GPR37 – G protein-coupled receptor 37 in Macaca mulatta

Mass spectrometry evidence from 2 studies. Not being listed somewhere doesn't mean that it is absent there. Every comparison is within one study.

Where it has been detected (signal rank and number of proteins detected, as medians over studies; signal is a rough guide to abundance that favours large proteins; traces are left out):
- cerebrospinal fluid: rank 280 of 750 (1 study)
- hypothalamus: rank 1800 of 6100 (1 study)
- superior temporal gyrus: rank 3000 of 6000 (1 study)
- frontal pole: rank 3300 of 6000 (1 study)
- hippocampus: rank 4000 of 5800 (1 study)